== Danio rerio dhrs4 Dehydrogenase/reductase (SDR family) member 4 [F1Q8N0] ==

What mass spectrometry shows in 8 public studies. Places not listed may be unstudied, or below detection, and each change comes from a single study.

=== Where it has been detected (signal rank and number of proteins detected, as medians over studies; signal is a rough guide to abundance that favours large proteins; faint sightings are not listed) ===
- ventricle | #290 of 5000 (1 study)
- liver | #290 of 3000 (2 studies, 260 to 330)
- atrium | #400 of 5300 (1 study)
- heart atrium | #190 of 830 (1 study)
- heart | #260 of 1200 (1 study)
- PAC2 cells | #1400 of 6400 (1 study)
- sperm | #1700 of 4700 (1 study)
- larva | #2000 of 6000 (1 study)